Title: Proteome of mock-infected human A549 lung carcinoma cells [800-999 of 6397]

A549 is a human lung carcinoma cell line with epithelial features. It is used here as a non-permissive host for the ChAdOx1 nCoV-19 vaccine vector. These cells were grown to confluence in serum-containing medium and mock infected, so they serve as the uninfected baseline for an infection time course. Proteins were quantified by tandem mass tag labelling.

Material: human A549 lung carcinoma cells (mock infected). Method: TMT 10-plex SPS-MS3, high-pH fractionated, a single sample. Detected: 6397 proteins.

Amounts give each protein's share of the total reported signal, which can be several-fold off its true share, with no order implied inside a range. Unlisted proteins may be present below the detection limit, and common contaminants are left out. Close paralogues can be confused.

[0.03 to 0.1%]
AGR2 (Anterior gradient protein 2 homolog); AP1G1 (AP-1 complex subunit gamma-1); DYNC1I2 (Cytoplasmic dynein 1 intermediate chain 2); LUC7L2 (Putative RNA-binding protein Luc7-like 2); MAP2K2 (Dual specificity mitogen-activated protein kinase kinase 2); PTBP1 (Polypyrimidine tract-binding protein 1); RAI14 (Ankycorbin); SF1 (Splicing factor 1).

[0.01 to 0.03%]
ABCC4 (ATP-binding cassette sub-family C member 4); ACTR2 (Actin-related protein 2); ADNP (Activity-dependent neuroprotector homeobox protein); AGRN (Agrin); AHCYL1 (S-adenosylhomocysteine hydrolase-like protein 1); AIP (AH receptor-interacting protein); ALDH1B1 (Aldehyde dehydrogenase X, mitochondrial); ANXA11 (Annexin A11).
AP2A2 (AP-2 complex subunit alpha-2); APMAP (Adipocyte plasma membrane-associated protein); ATP13A1 (Endoplasmic reticulum transmembrane helix translocase); ATP5PO (ATP synthase peripheral stalk subunit OSCP, mitochondrial); BAIAP2L1 (BAR/IMD domain-containing adapter protein 2-like 1); BANF1 (Barrier-to-autointegration factor); BMS1 (Ribosome biogenesis protein BMS1 homolog); BPTF (Nucleosome-remodeling factor subunit BPTF).
BTF3 (Transcription factor BTF3); BUB3 (Mitotic checkpoint protein BUB3); CAPRIN1 (Caprin-1); CAPZA1 (F-actin-capping protein subunit alpha-1); CAVIN1 (Caveolae-associated protein 1); CBX5 (Chromobox protein homolog 5); CD2AP (CD2-associated protein); CD44 (CD44 antigen).
CDC37 (Hsp90 co-chaperone Cdc37); CDC73 (Parafibromin); CIAPIN1 (Anamorsin); COX4I1 (Cytochrome c oxidase subunit 4 isoform 1, mitochondrial); CPSF6 (Cleavage and polyadenylation specificity factor subunit 6); CSK (Tyrosine-protein kinase CSK); CTR9 (RNA polymerase-associated protein CTR9 homolog); CUX1 (Homeobox protein cut-like 1).
CYP24A1 (1,25-dihydroxyvitamin D(3) 24-hydroxylase, mitochondrial); DARS2 (Aspartate--tRNA ligase, mitochondrial); DBNL (Drebrin-like protein); DDX18 (ATP-dependent RNA helicase DDX18); DDX41 (Probable ATP-dependent RNA helicase DDX41); DKC1 (H/ACA ribonucleoprotein complex subunit DKC1); DNAAF5 (Dynein axonemal assembly factor 5); DNAJC9 (DnaJ homolog subfamily C member 9).
DNM2 (Dynamin-2); DTYMK (Thymidylate kinase); DYNC1LI2 (Cytoplasmic dynein 1 light intermediate chain 2); ECH1 (Delta(3,5)-Delta(2,4)-dienoyl-CoA isomerase, mitochondrial); EDC4 (Enhancer of mRNA-decapping protein 4); EIF1AX (Eukaryotic translation initiation factor 1A, X-chromosomal); EIF2AK2 (Interferon-induced, double-stranded RNA-activated protein kinase); EIF3J (Eukaryotic translation initiation factor 3 subunit J).
EIF4A3 (Eukaryotic initiation factor 4A-III); ELP1 (Elongator complex protein 1); EPS15L1 (Epidermal growth factor receptor substrate 15-like 1); ERO1A (ERO1-like protein alpha); ESF1 (ESF1 homolog); EXOC4 (Exocyst complex component 4); FAM50A (Protein FAM50A); FBL (rRNA 2'-O-methyltransferase fibrillarin).
FEN1 (Flap endonuclease 1); FUBP3 (Far upstream element-binding protein 3); G3BP2 (Ras GTPase-activating protein-binding protein 2); GAPVD1 (GTPase-activating protein and VPS9 domain-containing protein 1); GBE1 (1,4-alpha-glucan-branching enzyme); GNA13 (Guanine nucleotide-binding protein subunit alpha-13); GNL3 (Guanine nucleotide-binding protein-like 3); GOLGA3 (Golgin subfamily A member 3).
GOT1 (Aspartate aminotransferase, cytoplasmic); GSN (Gelsolin); GSS (Glutathione synthetase); H1-2 (Histone H1.2); H1-3 (Histone H1.3); H2AX (Histone H2AX); HLTF (Helicase-like transcription factor); HMGB2 (High mobility group protein B2).
HMOX1 (Heme oxygenase 1); HNRNPH3 (Heterogeneous nuclear ribonucleoprotein H3); HP1BP3 (Heterochromatin protein 1-binding protein 3); HSPBP1 (Hsp70-binding protein 1); HTATSF1 (17S U2 SnRNP complex component HTATSF1); IDH2 (Isocitrate dehydrogenase [NADP], mitochondrial); IDH3A (Isocitrate dehydrogenase [NAD] subunit alpha, mitochondrial); IGF2BP3 (Insulin-like growth factor 2 mRNA-binding protein 3).
IKBIP (Inhibitor of nuclear factor kappa-B kinase-interacting protein); ITGA6 (Integrin alpha-6); ITPA (Inosine triphosphate pyrophosphatase); ITPR3 (Inositol 1,4,5-trisphosphate-gated calcium channel ITPR3); JPT2 (Jupiter microtubule associated homolog 2); KIF13B (Kinesin-like protein KIF13B); KIF21A (Kinesin-like protein KIF21A); KIF23 (Kinesin-like protein KIF23).
KIF2A (Kinesin-like protein KIF2A); KNTC1 (Kinetochore-associated protein 1); LAMC1 (Laminin subunit gamma-1); LIG1 (DNA ligase 1); LIMCH1 (LIM and calponin homology domains-containing protein 1); LMAN2 (Vesicular integral-membrane protein VIP36); LMCD1 (LIM and cysteine-rich domains protein 1); ME2 (NAD-dependent malic enzyme, mitochondrial).
MID1 (E3 ubiquitin-protein ligase Midline-1); MLEC (Malectin); MRE11 (Double-strand break repair protein MRE11); MTOR (Serine/threonine-protein kinase mTOR); MYH14 (Myosin-14); NAA25 (N-alpha-acetyltransferase 25, NatB auxiliary subunit); NACA (Nascent polypeptide-associated complex subunit alpha, muscle-specific form); NAXE (NAD(P)H-hydrate epimerase).
NCBP1 (Nuclear cap-binding protein subunit 1); NEK9 (Serine/threonine-protein kinase Nek9); NEMF (Ribosome quality control complex subunit NEMF); NLRP2 (NACHT, LRR and PYD domains-containing protein 2); NOL11 (Nucleolar protein 11); NOP56 (Nucleolar protein 56); NRCAM (Neuronal cell adhesion molecule); NUP133 (Nuclear pore complex protein Nup133).
NUP88 (Nuclear pore complex protein Nup88); PACSIN2 (Protein kinase C and casein kinase substrate in neurons protein 2); PBK (Lymphokine-activated killer T-cell-originated protein kinase); PC (Pyruvate carboxylase, mitochondrial); PCBP2 (Poly(rC)-binding protein 2); PDLIM1 (PDZ and LIM domain protein 1); PDS5B (Sister chromatid cohesion protein PDS5 homolog B); PDXDC1 (Pyridoxal-dependent decarboxylase domain-containing protein 1).
PFDN5 (Prefoldin subunit 5); PGM2 (Phosphopentomutase); PKN2 (Serine/threonine-protein kinase N2); PMM2 (Phosphomannomutase 2); PPP1CA (Serine/threonine-protein phosphatase PP1-alpha catalytic subunit); PPP4R3A (Serine/threonine-protein phosphatase 4 regulatory subunit 3A); PPP5C (Serine/threonine-protein phosphatase 5); PRKAR2A (cAMP-dependent protein kinase type II-alpha regulatory subunit).
PRP4K (Serine/threonine-protein kinase PRP4 homolog); PRPF4 (U4/U6 small nuclear ribonucleoprotein Prp4); PRPS1 (Ribose-phosphate pyrophosphokinase 1); PTMA (Prothymosin alpha); PUM3 (Pumilio homolog 3); RAB3GAP1 (Rab3 GTPase-activating protein catalytic subunit); RAE1 (mRNA export factor RAE1); RAP1GDS1 (Rap1 GTPase-GDP dissociation stimulator 1).
RBBP7 (Histone-binding protein RBBP7); RBM39 (RNA-binding protein 39); RCC2 (Protein RCC2); RFC4 (Replication factor C subunit 4); RHOG (Rho-related GTP-binding protein RhoG); RO60 (RNA-binding protein RO60); RPL15 (Large ribosomal subunit protein eL15); RPL26 (Large ribosomal subunit protein uL24).
RPL31 (Large ribosomal subunit protein eL31); RPL38 (Large ribosomal subunit protein eL38); RPS18 (Small ribosomal subunit protein uS13); RPS8 (Small ribosomal subunit protein eS8); RSU1 (Ras suppressor protein 1); RTN4 (Reticulon-4); RTRAF (RNA transcription, translation and transport factor protein); S100A11 (Protein S100-A11).
SART1 (U4/U6.U5 tri-snRNP-associated protein 1); SBNO1 (Protein strawberry notch homolog 1); SKP1 (S-phase kinase-associated protein 1); SLC7A5 (Large neutral amino acids transporter small subunit 1); SMS (Spermine synthase); SMU1 (WD40 repeat-containing protein SMU1); SNRPD2 (Small nuclear ribonucleoprotein Sm D2); SNX1 (Sorting nexin-1).
SNX5 (Sorting nexin-5); SON (Protein SON); SPECC1 (Cytospin-B); SPR (Sepiapterin reductase); SRPRB (Signal recognition particle receptor subunit beta); STAG2 (Cohesin subunit SA-2); STAU1 (Double-stranded RNA-binding protein Staufen homolog 1); STT3A (Dolichyl-diphosphooligosaccharide--protein glycosyltransferase subunit STT3A).
SUCLG2 (Succinate--CoA ligase [GDP-forming] subunit beta, mitochondrial); SYAP1 (Synapse-associated protein 1); TARDBP (TAR DNA-binding protein 43); TFG (Protein TFG); TGFBI (Transforming growth factor-beta-induced protein ig-h3); THOP1 (Thimet oligopeptidase); TMED2 (Transmembrane emp24 domain-containing protein 2); TMEM214 (Transmembrane protein 214).
TOMM40 (Mitochondrial import receptor subunit TOM40 homolog); TRIP11 (Thyroid receptor-interacting protein 11); TRMT10C (tRNA methyltransferase 10 homolog C); TUBB3 (Tubulin beta-3 chain); TXLNA (Alpha-taxilin); UBE2M (NEDD8-conjugating enzyme Ubc12); UMPS (Uridine 5'-monophosphate synthase); USP15 (Ubiquitin carboxyl-terminal hydrolase 15).
VASP (Vasodilator-stimulated phosphoprotein); VAT1 (Synaptic vesicle membrane protein VAT-1 homolog); WASHC5 (WASH complex subunit 5); WBP11 (WW domain-binding protein 11); XPNPEP1 (Xaa-Pro aminopeptidase 1); XPO7 (Exportin-7); XPOT (Exportin-T); YWHAB (14-3-3 protein beta/alpha).